B2RB23 (cDNA, FLJ95265, highly similar to Homo sapiens acetyl-Coenzyme A acyltransferase 2 (mitochondrial 3-oxoacyl-Coenzyme A thiolase) (ACAA2), nuclear gene encoding mitochondrial protein, mRNA) in Homo sapiens

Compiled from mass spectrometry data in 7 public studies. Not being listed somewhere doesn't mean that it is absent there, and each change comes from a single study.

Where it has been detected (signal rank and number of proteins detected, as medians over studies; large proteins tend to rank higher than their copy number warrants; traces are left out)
- liver microtissues  rank 56 of 1300 (1 study)
- craniopharyngioma  rank 160 of 5300 (1 study)
- T2 cells  rank 1000 of 4700 (1 study)
- coronary artery smooth muscle cells  rank 1300 of 3600 (2 studies, 1100 to 1400)
- hTERT-BJ-5ta fibroblasts  rank 1100 of 2300 (1 study)

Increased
- surface proteins of human monocyte-derived macrophages differentiated in culture from CD14+ blood monocytes; interleukin-4 (M2a polarisation) vs M-CSF-only control: 2.4x (n=2)